# Arhgap23, Rho GTPase-activating protein 23, Mus musculus

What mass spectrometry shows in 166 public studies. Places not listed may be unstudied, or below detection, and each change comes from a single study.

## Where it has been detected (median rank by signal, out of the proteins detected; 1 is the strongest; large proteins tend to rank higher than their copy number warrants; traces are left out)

- glomeruli  #920 of 9700 (1 study)
- thalamus  #1000 of 8800 (1 study)
- prefrontal cortex  #1600 of 6200 (3 studies, 1500 to 1700)
- glomerulus  #1800 of 6300 (3 studies, 1700 to 2600)
- cortical GFP-negative cells  #1700 of 4700 (1 study)
- cerebral cortex  #2200 of 6500 (10 studies, middle half 1600 to 2500)
- cortical neurons  #2000 of 5500 (6 studies, 800 to 4200)
- liver endothelial cells  #1800 of 4100 (1 study)
- brain  #2200 of 5900 (31 studies, middle half 1700 to 2600)
- reticulocytes  #1500 of 2500 (1 study)
- dentate gyrus  #2000 of 4700 (1 study)
- liver sinusoidal endothelial cells  #2400 of 6500 (1 study)
- spinal cord  #2200 of 5300 (2 studies)
- cortex  #1800 of 3400 (2 studies, 750 to 2800)
- corpus callosum  #2200 of 5100 (2 studies, 2200 to 2300)
- hippocampal neurons  #2700 of 7300 (2 studies, 2200 to 3100)
- hippocampus  #2200 of 4800 (30 studies, middle half 1600 to 2500)
- primary neurons  #3000 of 9200 (1 study)
- hypothalamus  #2600 of 6300 (5 studies, 1300 to 3100)
- striatum  #2500 of 5400 (8 studies, middle half 2100 to 3000)
- cultured hippocampal neurons  #2300 of 4400 (1 study)
- kidney glomerulus  #3300 of 8800 (1 study)
- podocytes  #2700 of 5500 (2 studies, 1500 to 3900)
- olfactory bulb  #2600 of 5200 (2 studies, 2100 to 3200)
- midbrain  #2600 of 5100 (1 study)
- frontal cortex  #2700 of 5400 (2 studies, 2600 to 2900)
- cortical neurons (Mus musculus with West Nile virus)  #2600 of 4800 (1 study)
- ventral tegmental area  #2200 of 3200 (1 study)
- forebrain  #3400 of 7600 (1 study)
- mixed forebrain culture  #2200 of 3300 (1 study)
- kidney  #4100 of 11000 (1 study)
- mesangial cells  #2400 of 3500 (1 study)
- embryo head  #3500 of 7400 (1 study)
- nucleus pulposus  #2800 of 4300 (1 study)
- NIH-3T3 cells  #3400 of 6200 (2 studies, 2200 to 4600)
- CGR8 cells  #3400 of 6000 (1 study)
- cerebellum  #3600 of 6600 (5 studies, 3200 to 4600)
- primary myoblasts  #3700 of 6000 (1 study)
- liver  #3700 of 5700 (3 studies, 3300 to 3700)
- bEnd.3 cells  #3600 of 5600 (1 study)
- lung  #4400 of 7900 (7 studies, 3700 to 5400)
- retina  #4300 of 7500 (2 studies, 3500 to 5100)
- nucleus accumbens  #3700 of 5400 (1 study)
- fibroblasts  #4500 of 7900 (1 study)
- hepatoma cells  #4800 of 8600 (1 study)
- E0771 cells  #4000 of 6000 (1 study)
- astrocytes  #4100 of 6100 (1 study)
- tenocytes  #4300 of 6200 (1 study)
- embryonic fibroblasts  #5100 of 7700 (7 studies, 3300 to 6000)
- C2C12 cells  #5000 of 7200 (1 study)
- spleen  #5200 of 7500 (3 studies, 4000 to 5200)

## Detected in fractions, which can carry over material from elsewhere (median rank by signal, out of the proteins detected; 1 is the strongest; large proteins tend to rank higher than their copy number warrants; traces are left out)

- brain and spinal cord, myelin  #690 of 4400 (1 study)
- cerebral cortex, synaptoneurosomes  #1300 of 8600 (1 study)
- hippocampus, synaptosomes  #1300 of 4800 (1 study)
- spinal cord, insoluble fraction  #1100 of 3800 (1 study)
- cerebral cortex, synaptosomes  #1300 of 4800 (1 study)
- brain, membranes  #1300 of 4600 (1 study)

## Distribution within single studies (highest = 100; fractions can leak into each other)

- podocytes 100, mesangial cells 35, glomerular endothelial cells 18
- brain 100, liver 46, kidney 38
- brain 100, lung 55, spleen 31, subcutaneous white adipose tissue 31, down to large intestine 24
- dorsal spinal cord 100, sciatic nerve 28, dorsal root ganglion 28, paw skin 16

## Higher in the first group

- high-fat diet vs normal chow diet, in interscapular brown adipose tissue of mice: 1.4-fold (n=4)
- Ctu1 knockout vs control, both with 50 nM rapamycin, in mouse EPP2 pancreatic cancer cells with doxycycline-induced Cas9: 2-fold (n=5)
- Elp3 knockout vs control, both with 50 nM rapamycin, in mouse EPP2 pancreatic cancer cells with doxycycline-induced Cas9: 1.9-fold (n=5)
- 50 nM rapamycin (40 h) vs DMSO in Ctu1 knockout cells, in mouse EPP2 pancreatic cancer cells with doxycycline-induced Cas9: 1.7-fold (n=5)
- 50 nM rapamycin (40 h) vs DMSO in Elp3 knockout cells, in mouse EPP2 pancreatic cancer cells with doxycycline-induced Cas9: 2.6-fold (n=5)
- 4 weeks vs 1 week of age, in kidney of C57BL/6J mice: 1.8-fold (n=10)
- E15.5 vs E14, in neocortex lysate of CD-1 mice: 1.7-fold (n=3)
- zygotene vs leptotene spermatocytes, in sorted male germ cells from mouse testis: 3.3-fold (n=3)

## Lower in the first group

- LPS (24 h) vs untreated, in mouse RAW 264.7 macrophage cells: 4.6-fold (n=3)

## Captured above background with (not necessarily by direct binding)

- astrocyte TurboID pull-down vs tdTomato control pull-down, both LPS-injected, in streptavidin pull-downs of biotinylated proteins from cortex of adult mice with astrocyte-specific AAV expression: 4.2-fold (n=3)
- anti-14-3-3θ pull-down vs rabbit IgG pull-down in Cre control mice, in anti-14-3-3θ pull-downs from cortex of 3-month-old mice vs rabbit IgG control pull-downs from cortex of 3-month-old mice: 8.6-fold (n=12)
- GR ChIP vs IgG ChIP, high-fat diet, in anti-GR chromatin pull-downs from liver of mice on a high-fat diet vs anti-IgG chromatin pull-downs from liver of mice on a high-fat diet: quantified only in HF GR (n=3)

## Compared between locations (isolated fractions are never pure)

- isolated brain endothelial cells vs full brain tissue, in Mus musculus: 6.8-fold lower (n=4)
- dorsal spinal cord vs dorsal root ganglia, in Mus musculus: 3.6-fold higher (n=6)
- kidney vs brain, in Mus musculus: 2.7-fold lower (n=2)
- liver vs brain, in Mus musculus: 2.2-fold lower (n=2)
- lung vs liver, ZT7, in Mus musculus nuclear extract: 2.7-fold higher (n=3)
- lung vs liver, ZT10, in Mus musculus nuclear extract: 6.8-fold higher (n=3)
- mesangial cells vs endothelial cells, in Mus musculus: 1.9-fold higher (n=5)
- podocytes vs endothelial cells, in Mus musculus: 4.5-fold higher (n=5)

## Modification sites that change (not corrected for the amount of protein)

- S1344 phosphorylation (Q69ZH9): HBSS starvation (1 h) vs fed DMEM, in ULK1-re-expressing cells, in ULK1/ULK2 double knockout mouse embryonic fibroblasts: 2.6-fold lower (n=5)
- S1454 phosphorylation (Q69ZH9): 72 h of epiblast-like cell induction vs untreated, in mouse embryonic stem cells (E14TG2a) differentiated towards epiblast-like cells: 2.8-fold lower (n=4)
- S1454 phosphorylation (Q69ZH9): etoposide (0.5 µM, 4 h) vs untreated, in mouse embryonic stem cells grown in SILAC medium: 1.7-fold higher (n=2)
- S1457 phosphorylation (Q69ZH9): 72 h of epiblast-like cell induction vs untreated, in mouse embryonic stem cells (E14TG2a) differentiated towards epiblast-like cells: 2.8-fold lower (n=4)
- S361 phosphorylation (Q69ZH9): TNF vs untreated, both insulin-stimulated, in mouse 3T3-L1 adipocytes differentiated in culture: 1.8-fold higher (n=4)
- S361 phosphorylation (Q69ZH9): TNF vs untreated, both unstimulated, in mouse 3T3-L1 adipocytes differentiated in culture: 1.7-fold higher (n=4)
- S361 and/or S372 phosphorylation (Q69ZH9): 72 h of epiblast-like cell induction vs untreated, in mouse embryonic stem cells (E14TG2a) differentiated towards epiblast-like cells: 2.7-fold lower (n=4)
- S366 phosphorylation (UID82036): 1 Gy X-rays vs unirradiated, 5 min after irradiation, in mouse IB10 embryonic stem cells: 1.6-fold higher (n=6)
- S421 phosphorylation (Q69ZH9): BCNU and auranofin (2 h) vs untreated, both without insulin, in 3T3-L1 adipocytes differentiated in culture from fibroblasts: 2.3-fold lower (n=4)
- S421 phosphorylation (Q69ZH9): dexamethasone vs untreated, both insulin-stimulated, in mouse 3T3-L1 adipocytes differentiated in culture: 1.7-fold lower (n=4)
- S421 phosphorylation (Q69ZH9): dexamethasone vs untreated, both unstimulated, in mouse 3T3-L1 adipocytes differentiated in culture: 2.7-fold lower (n=4)
- S421 phosphorylation (Q69ZH9): 72 h of epiblast-like cell induction vs untreated, in mouse embryonic stem cells (E14TG2a) differentiated towards epiblast-like cells: 3.9-fold lower (n=4)
- S421 phosphorylation (Q69ZH9): high KCl (56 mM, 5 min) vs low KCl (5.6 mM, 5 min), in cultured hippocampal neurons from mouse embryos (DIV21): 1.5-fold lower (n=4)
- S421 phosphorylation (Q69ZH9): TrkC D240A;D242A knock-in vs wild type, in hippocampus of 4-week-old mice: 1.4-fold higher (n=4)
- S423 phosphorylation (Q69ZH9): pilocarpine-induced status epilepticus vs mock treatment, both 4 h after, diazepam given to both, in hippocampus of adult male C57BL/6N mice: 1.3-fold higher (n=4)
- S515 phosphorylation (Q69ZH9): high KCl (56 mM, 5 min) vs low KCl (5.6 mM, 5 min), in cultured hippocampal neurons from mouse embryos (DIV21): 1.4-fold lower (n=4)
- S550 phosphorylation (Q69ZH9): HBSS starvation (1 h) vs fed DMEM, in ULK1-re-expressing cells, in ULK1/ULK2 double knockout mouse embryonic fibroblasts: 2.1-fold lower (n=5)
- S607 phosphorylation (Q69ZH9): Fgfr2 lacking exon 18 vs full-length Fgfr2, in mouse NMuMG mammary epithelial cells stably expressing the indicated construct: quantified only in Fgfr2-FL (n=4)
- S619 phosphorylation (Q69ZH9): 450 mOsm/l medium vs 350 mOsm/l control, both at 37 °C, in quiescent primary lung fibroblasts from mice, grown to confluence in culture: 1.3-fold higher (n=2)
- S639+S643 phosphorylation (Q69ZH9): TrkC D240A;D242A knock-in vs wild type, in hippocampus of 4-week-old mice: 1.3-fold higher (n=4)
- S683 phosphorylation (Q69ZH9): chronic insulin vs untreated, both insulin-stimulated, in mouse 3T3-L1 adipocytes differentiated in culture: 1.6-fold higher (n=4)
- S829 phosphorylation (Q69ZH9): TrkC D240A;D242A knock-in vs wild type, in cortex of 4-6 week-old mice: 1.4-fold lower (n=4)
- T681 phosphorylation (Q69ZH9): chronic insulin vs untreated, both insulin-stimulated, in mouse 3T3-L1 adipocytes differentiated in culture: 1.7-fold higher (n=4)
- T681 phosphorylation (Q69ZH9): TNF vs untreated, both unstimulated, in mouse 3T3-L1 adipocytes differentiated in culture: 1.8-fold higher (n=4)